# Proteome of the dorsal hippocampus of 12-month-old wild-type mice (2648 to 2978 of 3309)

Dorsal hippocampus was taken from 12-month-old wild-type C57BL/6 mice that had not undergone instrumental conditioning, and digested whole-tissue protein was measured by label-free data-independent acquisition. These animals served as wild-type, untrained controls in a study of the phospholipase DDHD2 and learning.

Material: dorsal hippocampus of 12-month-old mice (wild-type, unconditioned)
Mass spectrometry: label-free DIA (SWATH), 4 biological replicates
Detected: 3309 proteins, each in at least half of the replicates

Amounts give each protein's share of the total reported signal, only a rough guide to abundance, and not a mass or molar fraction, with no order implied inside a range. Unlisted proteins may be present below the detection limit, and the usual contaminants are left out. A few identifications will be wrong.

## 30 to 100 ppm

| gene name | accession | description |
| --- | --- | --- |
| Dock7 | Q8R1A4 | Dedicator of cytokinesis protein 7 |

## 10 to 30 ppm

| gene name | protein id | description |
| --- | --- | --- |
| Abcf1 | Q6P542 | ATP-binding cassette sub-family F member 1 |
| Acbd6 | Q9D061 | Acyl-CoA-binding domain-containing protein 6 |
| Acsl1 | P41216 | Long-chain-fatty-acid--CoA ligase 1 |
| Acyp2 | P56375 | Acylphosphatase-2 |
| Adam11 | Q9R1V4 | Disintegrin and metalloproteinase domain-containing protein 11 |
| Adcyap1r1 | P70205 | Pituitary adenylate cyclase-activating polypeptide type I receptor |
| Adprm | Q99KS6 | Manganese-dependent ADP-ribose/CDP-alcohol diphosphatase |
| Ahcyl2 | Q68FL4 | Putative adenosylhomocysteinase 3 |
| Aida | Q8C4Q6 | Axin interactor, dorsalization-associated protein |
| Akap5 | D3YVF0 | A-kinase anchor protein 5 |
| Akt3 | Q9WUA6 | RAC-gamma serine/threonine-protein kinase |
| Aldh1a2 | Q62148 | Retinal dehydrogenase 2 |
| Aldh4a1 | Q8CHT0 | Delta-1-pyrroline-5-carboxylate dehydrogenase, mitochondrial |
| Anp32b | Q9EST5 | Acidic leucine-rich nuclear phosphoprotein 32 family member B |
| Ap1m1 | P35585 | AP-1 complex subunit mu-1 |
| Apob | E9Q414 | Apolipoprotein B-100 |
| Apod | P51910 | Apolipoprotein D |
| Aqp1 | Q02013 | Aquaporin-1 |
| Arfgef1 | G3X9K3 | Brefeldin A-inhibited guanine nucleotide-exchange protein 1 |
| Arhgap25 | Q8BYW1 | Rho GTPase-activating protein 25 |
| Arhgap26 | Q6ZQ82 | Rho GTPase-activating protein 26 |
| Arl15 | Q8BGR6 | ADP-ribosylation factor-like protein 15 |
| Atat1 | Q8K341 | Alpha-tubulin N-acetyltransferase 1 |
| Atg4b | Q8BGE6 | Cysteine protease ATG4B |
| Atg4c | Q811C2 | Cysteine protease ATG4C |
| Atg9a | Q68FE2 | Autophagy-related protein 9A |
| Atp2b4 | Q6Q477 | Plasma membrane calcium-transporting ATPase 4 |
| Atp5mk | Q78IK2 | ATP synthase F(0) complex subunit k, mitochondrial |
| Atxn2 | O70305 | Ataxin-2 |
| Baiap3 | Q80TT2 | BAI1-associated protein 3 |
| Bckdhb | Q6P3A8 | 2-oxoisovalerate dehydrogenase subunit beta, mitochondrial |
| Bdh2 | Q8JZV9 | Dehydrogenase/reductase SDR family member 6 |
| Bscl2 | Q9Z2E9 | Seipin |
| C2cd2l | Q80X80 | Phospholipid transfer protein C2CD2L |
| Ca6 | P18761 | Carbonic anhydrase 6 |
| Cacnb1 | Q8R3Z5 | Voltage-dependent L-type calcium channel subunit beta-1 |
| Cadps | Q80TJ1 | Calcium-dependent secretion activator 1 |
| Cbl | P22682 | E3 ubiquitin-protein ligase CBL |
| Ccm2 | Q8K2Y9 | Cerebral cavernous malformations protein 2 homolog |
| Cd38 | P56528 | ADP-ribosyl cyclase/cyclic ADP-ribose hydrolase 1 |
| Cdk11b | P24788 | Cyclin-dependent kinase 11B |
| Cdv3 | Q4VAA2 | Protein CDV3 |
| Cep170b | Q80U49 | Centrosomal protein of 170 kDa protein B |
| Chchd2 | Q9D1L0 | Coiled-coil-helix-coiled-coil-helix domain-containing protein 2 |
| Chchd3 | Q9CRB9 | MICOS complex subunit Mic19 |
| Chmp5 | Q9D7S9 | Charged multivesicular body protein 5 |
| Cisd2 | Q9CQB5 | CDGSH iron-sulfur domain-containing protein 2 |
| Clint1 | Q99KN9 | Clathrin interactor 1 |
| Clip2 | Q9Z0H8 | CAP-Gly domain-containing linker protein 2 |
| Clpp | O88696 | ATP-dependent Clp protease proteolytic subunit, mitochondrial |
| Clptm1 | Q8VBZ3 | Putative lipid scramblase CLPTM1 |
| Clstn1 | Q9EPL2 | Calsyntenin-1 |
| Clvs2 | Q8BG92 | Clavesin-2 |
| Cmbl | Q8R1G2 | Carboxymethylenebutenolidase homolog |
| Cnnm3 | Q32NY4 | Metal transporter CNNM3 |
| Cnot11 | Q9CWN7 | CCR4-NOT transcription complex subunit 11 |
| Cnpy3 | Q9DAU1 | Protein canopy homolog 3 |
| Coa3 | Q9D2R6 | Cytochrome c oxidase assembly factor 3 homolog, mitochondrial |
| Cog4 | Q8R1U1 | Conserved oligomeric Golgi complex subunit 4 |
| Commd10 | Q8JZY2 | COMM domain-containing protein 10 |
| Coq8b | Q566J8 | Atypical kinase COQ8B, mitochondrial |
| Coro1b | Q9WUM3 | Coronin-1B |
| Cpeb3 | Q7TN99 | Cytoplasmic polyadenylation element-binding protein 3 |
| Cplx3 | Q8R1B5 | Complexin-3 |
| Cr1l | Q64735 | Complement component receptor 1-like protein |
| Crk | Q64010 | Adapter molecule crk |
| Crocc | Q8CJ40 | Rootletin |
| Cryz | P47199 | Quinone oxidoreductase |
| Cspg5 | Q71M36 | Chondroitin sulfate proteoglycan 5 |
| Cwc15 | Q9JHS9 | Spliceosome-associated protein CWC15 homolog |
| Cx3cl1 | O35188 | Fractalkine |
| Cyb5a | P56395 | Cytochrome b5 |
| Cyp2d22 | Q9JKY7 | Cytochrome P450 |
| Daam1 | Q8BPM0 | Disheveled-associated activator of morphogenesis 1 |
| Dctn4 | Q8CBY8 | Dynactin subunit 4 |
| Dcun1d5 | Q9CXV9 | DCN1-like protein 5 |
| Ddah2 | Q99LD8 | Putative hydrolase DDAH2 |
| Dguok | Q9QX60 | Deoxyguanosine kinase, mitochondrial |
| Diaph2 | O70566 | Protein diaphanous homolog 2 |
| Dkc1 | Q9ESX5 | H/ACA ribonucleoprotein complex subunit DKC1 |
| Dlgap4 | B1AZP2 | Disks large-associated protein 4 |
| Dnajc19 | Q9CQV7 | Mitochondrial import inner membrane translocase subunit TIM14 |
| Dph2 | Q9CR25 | 2-(3-amino-3-carboxypropyl)histidine synthase subunit 2 |
| Dpysl5 | Q9EQF6 | Dihydropyrimidinase-related protein 5 |
| Dtnb/Dtna | O70585 | Dystrobrevin beta |
| Dync1i2 | O88487 | Cytoplasmic dynein 1 intermediate chain 2 |
| Edil3 | O35474 | EGF-like repeat and discoidin I-like domain-containing protein 3 |
| Efl1 | Q8C0D5 | Elongation factor-like GTPase 1 |
| Efnb2 | P52800 | Ephrin-B2 |
| Efnb3 | O35393 | Ephrin-B3 |
| Eif2b4 | Q61749 | Translation initiation factor eIF2B subunit delta |
| Eif2b5 | Q8CHW4 | Translation initiation factor eIF2B subunit epsilon |
| Eif2s1 | Q6ZWX6 | Eukaryotic translation initiation factor 2 subunit 1 |
| Eif5b | Q05D44 | Eukaryotic translation initiation factor 5B |
| Elp4 | Q9ER73 | Elongator complex protein 4 |
| Enpp1 | P06802 | Ectonucleotide pyrophosphatase/phosphodiesterase family member 1 |
| Esrra/Esrrb | O08580 | Steroid hormone receptor ERR1 |
| Etnppl | Q8BWU8 | Ethanolamine-phosphate phospho-lyase |
| Fam136a | Q9CR98 | Protein FAM136A |
| Farsb | Q9WUA2 | Phenylalanine--tRNA ligase beta subunit |
| Fen1 | P39749 | Flap endonuclease 1 |
| Fgfr1/Fyn/Yes1 | P16092 | Fibroblast growth factor receptor 1 |
| Fkbp8 | O35465 | Peptidyl-prolyl cis-trans isomerase FKBP8 |
| Frrs1l | B1AXV0 | DOMON domain-containing protein FRRS1L |
| Fubp3 | A2AJ72 | Far upstream element (FUSE) binding protein 3 |
| Gale | Q8R059 | UDP-glucose 4-epimerase |
| Galns | Q571E4 | N-acetylgalactosamine-6-sulfatase |
| Gapvd1 | Q6PAR5 | GTPase-activating protein and VPS9 domain-containing protein 1 |
| Gbf1 | Q6DFZ1 | Golgi-specific brefeldin A-resistance guanine nucleotide exchange factor 1 |
| Gc | P21614 | Vitamin D-binding protein |
| Gca | Q8VC88 | Grancalcin |
| Git2 | Q9JLQ2 | ARF GTPase-activating protein GIT2 |
| Gjb2 | Q00977 | Gap junction beta-2 protein |
| Glyr1 | Q922P9 | Cytokine-like nuclear factor N-PAC |
| Gm2a | Q60648 | Ganglioside GM2 activator |
| Gng13 | Q9JMF3 | Guanine nucleotide-binding protein G(I)/G(S)/G(O) subunit gamma-13 |
| Gpc4 | P51655 | Glypican-4 |
| Gpc6 | Q9R087 | Glypican-6 |
| Gprin3 | Q8BWS5 | G protein-regulated inducer of neurite outgrowth 3 |
| Gpt | Q8QZR5 | Alanine aminotransferase 1 |
| Gria1 | P23818 | Glutamate receptor 1 |
| Grk1 | Q9WVL4 | Rhodopsin kinase GRK1 |
| Grm3 | Q9QYS2 | Metabotropic glutamate receptor 3 |
| Grn | P28798 | Progranulin |
| H1-2 | P15864 | Histone H1.2 |
| H2-D1/H2-L/H2-Q10/… | P01895 | H-2 class I histocompatibility antigen, alpha chain |
| Hacd3 | Q8K2C9 | Very-long-chain (3R)-3-hydroxyacyl-CoA dehydratase 3 |
| Hax1 | O35387 | HCLS1-associated protein X-1 |
| Heatr5b | Q8C547 | HEAT repeat-containing protein 5B |
| Hmg20a | Q9DC33 | High mobility group protein 20A |
| Hmga1 | P17095 | High mobility group protein HMG-I/HMG-Y |
| Hnrnpa0 | Q9CX86 | Heterogeneous nuclear ribonucleoprotein A0 |
| Hsd17b4 | P51660 | Peroxisomal multifunctional enzyme type 2 |
| Ifit3 | Q64345 | Interferon-induced protein with tetratricopeptide repeats 3 |
| Ift81 | O35594 | Intraflagellar transport protein 81 homolog |
| Il1rap | Q61730 | Interleukin-1 receptor accessory protein |
| Ildr2 | B5TVM2 | Immunoglobulin-like domain-containing receptor 2 |
| Ilf3 | Q9Z1X4 | Interleukin enhancer-binding factor 3 |
| Inpp1 | P49442 | Inositol polyphosphate 1-phosphatase |
| Ipo13 | Q8K0C1 | Importin-13 |
| Irf2bp1 | Q8R3Y8 | Interferon regulatory factor 2-binding protein 1 |
| Irgm1 | Q60766 | Immunity-related GTPase family M protein 1 |
| Itch/Wwp2 | Q8C863 | E3 ubiquitin-protein ligase Itchy |
| Itih3 | Q61704 | Inter-alpha-trypsin inhibitor heavy chain H3 |
| Itsn1 | Q9Z0R4 | Intersectin-1 |
| Itsn2 | Q9Z0R6 | Intersectin-2 |
| Kalrn | A2CG49 | Kalirin |
| Kcnj3 | P63250 | G protein-activated inward rectifier potassium channel 1 |
| Kif1a | P33173 | Kinesin-like protein KIF1A |
| Kif2a | P28740 | Kinesin-like protein KIF2A |
| Kpna4 | O35343 | Importin subunit alpha-3 |
| Lamb2 | Q61292 | Laminin subunit beta-2 |
| Lamp1 | P11438 | Lysosome-associated membrane glycoprotein 1 |
| Lamtor2 | Q9JHS3 | Ragulator complex protein LAMTOR2 |
| Lamtor4 | Q8CF66 | Ragulator complex protein LAMTOR4 |
| Lamtor5 | Q9D1L9 | Ragulator complex protein LAMTOR5 |
| Lhpp | Q9D7I5 | Phospholysine phosphohistidine inorganic pyrophosphate phosphatase |
| Limch1 | Q3UH68 | LIM and calponin homology domains-containing protein 1 |
| Lin7c | O88952 | Protein lin-7 homolog C |
| Lingo1 | Q9D1T0 | Leucine-rich repeat and immunoglobulin-like domain-containing nogo receptor-interacting protein 1 |
| Lman1 | Q9D0F3 | Protein ERGIC-53 |
| Lrrtm1 | Q8K377 | Leucine-rich repeat transmembrane neuronal protein 1 |
| Lrrtm4 | Q80XG9 | Leucine-rich repeat transmembrane neuronal protein 4 |
| Magoh/Magohb | P61327 | Protein mago nashi homolog |
| Map2k6 | P70236 | Dual specificity mitogen-activated protein kinase kinase 6 |
| Map6d1 | Q14BB9 | MAP6 domain-containing protein 1 |
| Map7 | O88735 | Ensconsin |
| Mcam | Q8R2Y2 | Cell surface glycoprotein MUC18 |
| Mcat | Q8R3F5 | Malonyl-CoA-acyl carrier protein transacylase, mitochondrial |
| Mccc2 | Q3ULD5 | Methylcrotonoyl-CoA carboxylase beta chain, mitochondrial |
| Mdc1 | Q5PSV9 | Mediator of DNA damage checkpoint protein 1 |
| Mesd | Q9ERE7 | LRP chaperone MESD |
| Mfn2 | Q80U63 | Mitofusin-2 |
| Mid1ip1 | Q9CQ20 | Mid1-interacting protein 1 |
| Mindy1 | Q76LS9 | Ubiquitin carboxyl-terminal hydrolase MINDY-1 |
| Mob4 | Q6PEB6 | MOB-like protein phocein |
| Mpp3 | O88910 | MAGUK p55 subfamily member 3 |
| Mri1 | Q9CQT1 | Methylthioribose-1-phosphate isomerase |
| Mrpl17 | Q9D8P4 | Large ribosomal subunit protein bL17m |
| Mrps23 | Q8VE22 | Small ribosomal subunit protein mS23 |
| Mrps30 | Q9D0G0 | Large ribosomal subunit protein mL65 |
| Mrps31 | Q61733 | Small ribosomal subunit protein mS31 |
| Mrrf | Q9D6S7 | Ribosome-recycling factor, mitochondrial |
| Mrs2 | Q5NCE8 | Magnesium transporter MRS2 homolog, mitochondrial |
| Mvb12b | Q6KAU4 | Multivesicular body subunit 12B |
| Mybbp1a | Q7TPV4 | Myb-binding protein 1A |
| Myo1c | Q9WTI7 | Unconventional myosin-Ic |
| Naprt | Q8CC86 | Nicotinate phosphoribosyltransferase |
| Ncam2 | O35136 | Neural cell adhesion molecule 2 |
| Ncoa5 | Q91W39 | Nuclear receptor coactivator 5 |
| Nebl | Q9DC07 | LIM zinc-binding domain-containing Nebulette |
| Nelfa | Q8BG30 | Negative elongation factor A |
| Nherf1 | P70441 | Na(+)/H(+) exchange regulatory cofactor NHE-RF1 |
| Nid1 | P10493 | Nidogen-1 |
| Nomo1 | Q6GQT9 | BOS complex subunit NOMO1 |
| Nono | Q99K48 | Non-POU domain-containing octamer-binding protein |
| Nrbp1 | Q99J45 | Nuclear receptor-binding protein |
| Nrip2 | Q9JHR9 | Nuclear receptor-interacting protein 2 |
| Nt5m | Q8VCE6 | 5'(3')-deoxyribonucleotidase, mitochondrial |
| Nucks1 | Q80XU3 | Nuclear ubiquitous casein and cyclin-dependent kinase substrate 1 |
| Nudt8 | Q9CR24 | Mitochondrial coenzyme A diphosphatase NUDT8 |
| Nup160 | Q9Z0W3 | Nuclear pore complex protein Nup160 |
| Nup62 | Q63850 | Nuclear pore glycoprotein p62 |
| Ogfrl1 | Q8VE52 | Opioid growth factor receptor-like protein 1 |
| Olfm1 | O88998 | Noelin |
| Osbp | Q3B7Z2 | Oxysterol-binding protein 1 |
| Otud7a | Q8R554 | OTU domain-containing protein 7A |
| Pacsin2 | Q9WVE8 | Protein kinase C and casein kinase substrate in neurons protein 2 |
| Pcid2 | Q8BFV2 | PCI domain-containing protein 2 |
| Pdap1 | Q3UHX2 | 28 kDa heat- and acid-stable phosphoprotein |
| Pde12 | Q3TIU4 | 2',5'-phosphodiesterase 12 |
| Pdia4 | P08003 | Protein disulfide-isomerase A4 |
| Pdk1 | Q8BFP9 | [Pyruvate dehydrogenase (acetyl-transferring)] kinase isozyme 1, mitochondrial |
| Pelp1 | Q9DBD5 | Proline-, glutamic acid- and leucine-rich protein 1 |
| Pfas | Q5SUR0 | Phosphoribosylformylglycinamidine synthase |
| Phactr1 | Q2M3X8 | Phosphatase and actin regulator 1 |
| Phaf1 | Q922R1 | Phagosome assembly factor 1 |
| Phyhip | Q8K0S0 | Phytanoyl-CoA hydroxylase-interacting protein |
| Pip4k2a/Pip4k2b | O70172 | Phosphatidylinositol 5-phosphate 4-kinase type-2 alpha |
| Pitpnm2 | Q6ZPQ6 | Membrane-associated phosphatidylinositol transfer protein 2 |
| Plxna2 | P70207 | Plexin-A2 |
| Pnpo | Q91XF0 | Pyridoxine-5'-phosphate oxidase |
| Ppp1r14b | Q62084 | Protein phosphatase 1 regulatory subunit 14B |
| Ppp2r1b | Q7TNP2 | Serine/threonine-protein phosphatase 2A 65 kDa regulatory subunit A beta isoform |
| Prelp | Q9JK53 | Prolargin |
| Prkaa1 | Q5EG47 | 5'-AMP-activated protein kinase catalytic subunit alpha-1 |
| Prkab2 | Q6PAM0 | 5'-AMP-activated protein kinase subunit beta-2 |
| Prpf31 | Q8CCF0 | U4/U6 small nuclear ribonucleoprotein Prp31 |
| Prrc2b | Q7TPM1 | Protein PRRC2B |
| Prrt1 | O35449 | Proline-rich transmembrane protein 1 |
| Prrt2 | E9PUL5 | Proline-rich transmembrane protein 2 |
| Psenen | Q9CQR7 | Gamma-secretase subunit PEN-2 |
| Psmb5 | O55234 | Proteasome subunit beta type-5 |
| Psmb7 | P70195 | Proteasome subunit beta type-7 |
| Psmd9 | Q9CR00 | 26S proteasome non-ATPase regulatory subunit 9 |
| Psph | Q99LS3 | Phosphoserine phosphatase |
| Pygl/Pygm | Q9ET01 | Glycogen phosphorylase, liver form |
| Q9CWB7 | Q9CWB7 | Glutaredoxin-like protein C5orf63 homolog |
| Rab4a | P56371 | Ras-related protein Rab-4A |
| Rab9b | Q8BHH2 | Ras-related protein Rab-9B |
| Rabep1 | O35551 | Rab GTPase-binding effector protein 1 |
| Rabgap1l | A6H6A9 | Rab GTPase-activating protein 1-like |
| Rabif | Q91X96 | Guanine nucleotide exchange factor MSS4 |
| Ralgapa1 | Q6GYP7 | Ral GTPase-activating protein subunit alpha-1 |
| Rap1a | P62835 | Ras-related protein Rap-1A |
| Rasal2 | D3YUS5 | RAS protein activator like 2 |
| Reep1 | Q8BGH4 | Receptor expression-enhancing protein 1 |
| Reps2 | Q80XA6 | RalBP1-associated Eps domain-containing protein 2 |
| Rer1 | Q9CQU3 | Protein RER1 |
| Rhog | P84096 | Rho-related GTP-binding protein RhoG |
| Rhot1 | Q8BG51 | Mitochondrial Rho GTPase 1 |
| Rhot2 | Q8JZN7 | Mitochondrial Rho GTPase 2 |
| Ripor1 | Q68FE6 | Rho family-interacting cell polarization regulator 1 |
| Rpl14 | Q9CR57 | Large ribosomal subunit protein eL14 |
| Rpl15 | Q9CZM2 | Large ribosomal subunit protein eL15 |
| Rpl21 | O09167 | Large ribosomal subunit protein eL21 |
| Rpl22 | P67984 | Large ribosomal subunit protein eL22 |
| Rpl27 | P61358 | Large ribosomal subunit protein eL27 |
| Rpl30 | P62889 | Large ribosomal subunit protein eL30 |
| Rpl32 | P62911 | Large ribosomal subunit protein eL32 |
| Rpl8 | P62918 | Large ribosomal subunit protein uL2 |
| Rpl9 | P51410 | Large ribosomal subunit protein uL6 |
| Rps26 | P62855 | Small ribosomal subunit protein eS26 |
| Rps6ka1 | P18653 | Ribosomal protein S6 kinase alpha-1 |
| Rptor | Q8K4Q0 | Regulatory-associated protein of mTOR |
| Rrp1 | P56183 | Ribosomal RNA processing protein 1 homolog A |
| RtcA | Q9D7H3 | RNA 3'-terminal phosphate cyclase |
| Ryr3/Ryr1/Ryr2 | A2AGL3 | Ryanodine receptor 3 |
| S100a13 | P97352 | Protein S100-A13 |
| Sae1 | Q9R1T2 | SUMO-activating enzyme subunit 1 |
| Scamp3 | O35609 | Secretory carrier-associated membrane protein 3 |
| Scn1b | P97952 | Sodium channel regulatory subunit beta-1 |
| Sec31a | Q3UPL0 | Protein transport protein Sec31A |
| Serpina1a/Serpina1c | P07758 | Alpha-1-antitrypsin 1-1 |
| Sf3b3 | Q921M3 | Splicing factor 3B subunit 3 |
| Shisa6 | Q3UH99 | Protein shisa-6 |
| Sirt3 | Q8R104 | NAD-dependent protein deacetylase sirtuin-3 |
| Slc30a1 | Q60738 | Proton-coupled zinc antiporter SLC30A1 |
| Slc39a4 | Q78IQ7 | Zinc transporter ZIP4 |
| Slc39a7 | Q31125 | Zinc transporter SLC39A7 |
| Slc4a2 | P13808 | Anion exchange protein 2 |
| Sod3 | O09164 | Extracellular superoxide dismutase [Cu-Zn] |
| Spata13 | Q5DU57 | Spermatogenesis-associated protein 13 |
| Sptb | P15508 | Spectrin beta chain, erythrocytic |
| Srpra | Q9DBG7 | Signal recognition particle receptor subunit alpha |
| Srsf1 | Q6PDM2 | Serine/arginine-rich splicing factor 1 |
| Stk32c | Q8QZV4 | Serine/threonine-protein kinase 32C |
| Stmn2 | P55821 | Stathmin-2 |
| Strap | Q9Z1Z2 | Serine-threonine kinase receptor-associated protein |
| Stxbp5l | Q5DQR4 | Syntaxin-binding protein 5-like |
| Synj2bp | Q9D6K5 | Synaptojanin-2-binding protein |
| Syt5 | Q9R0N5 | Synaptotagmin-5 |
| Tbc1d17 | Q8BYH7 | TBC1 domain family member 17 |
| Tbc1d22a | Q8R5A6 | TBC1 domain family member 22A |
| Tbcel | Q8C5W3 | Tubulin-specific chaperone cofactor E-like protein |
| Tcea1 | P10711 | Transcription elongation factor A protein 1 |
| Tcf25 | Q8R3L2 | Ribosome quality control complex subunit TCF25 |
| Thsd7a | Q69ZU6 | Thrombospondin type-1 domain-containing protein 7A |
| Tmcc3 | Q8R310 | Transmembrane and coiled-coil domain protein 3 |
| Tpd52 | Q62393 | Tumor protein D52 |
| Tprkb | Q8QZZ7 | EKC/KEOPS complex subunit Tprkb |
| Trappc11 | B2RXC1 | Trafficking protein particle complex subunit 11 |
| Trappc4 | Q9ES56 | Trafficking protein particle complex subunit 4 |
| Tspan7 | Q62283 | Tetraspanin-7 |
| Tspan9 | Q8BJU2 | Tetraspanin-9 |
| Ttbk2 | Q3UVR3 | Tau-tubulin kinase 2 |
| Ttc1 | Q91Z38 | Tetratricopeptide repeat protein 1 |
| Ttll12 | Q3UDE2 | Tubulin--tyrosine ligase-like protein 12 |
| Ttpal | Q9D3D0 | Alpha-tocopherol transfer protein-like |
| Tubgcp3 | P58854 | Gamma-tubulin complex component 3 |
| U2af1 | Q9D883 | Splicing factor U2AF 35 kDa subunit |
| U2surp | Q6NV83 | U2 snRNP-associated SURP motif-containing protein |
| Ubap1 | Q8BH48 | Ubiquitin-associated protein 1 |
| Ube2g1 | P62254 | Ubiquitin-conjugating enzyme E2 G1 |
| Ubqln1 | Q8R317 | Ubiquilin-1 |
| Uck1 | P52623 | Uridine-cytidine kinase 1 |
| Ufl1 | Q8CCJ3 | E3 UFM1-protein ligase 1 |
| Unc45a | Q99KD5 | Protein unc-45 homolog A |
| Usp46/Usp12 | P62069 | Ubiquitin carboxyl-terminal hydrolase 46 |
| Usp54 | Q8BL06 | Ubiquitin carboxyl-terminal hydrolase 54 |
| Usp8 | Q80U87 | Ubiquitin carboxyl-terminal hydrolase 8 |
| Vcpip1 | Q8CDG3 | Deubiquitinating protein VCPIP1 |
| Vma21 | Q78T54 | Vacuolar ATPase assembly integral membrane protein Vma21 |
| Vps13a | Q5H8C4 | Intermembrane lipid transfer protein VPS13A |
| Vps18 | Q8R307 | Vacuolar protein sorting-associated protein 18 homolog |
| Vps37b | Q8R0J7 | Vacuolar protein sorting-associated protein 37B |
| Vps4a | Q8VEJ9 | Vacuolar protein sorting-associated protein 4A |
| Zfpl1 | Q9DB43 | Zinc finger protein-like 1 |
| Zw10 | O54692 | Centromere/kinetochore protein zw10 homolog |
| Zzef1 | Q5SSH7 | Zinc finger ZZ-type and EF-hand domain-containing protein 1 |